NCU02978, Actin cytoskeleton-regulatory complex protein SLA1 in Neurospora crassa

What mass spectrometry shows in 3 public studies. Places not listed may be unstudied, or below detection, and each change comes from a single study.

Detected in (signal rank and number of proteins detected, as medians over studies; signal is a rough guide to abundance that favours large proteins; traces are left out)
- mycelium — #1300 of 3600 (1 study)
- conidia — #1500 of 3600 (1 study)
- cultured cells — #1700 of 3200 (2 studies, 1300 to 2000)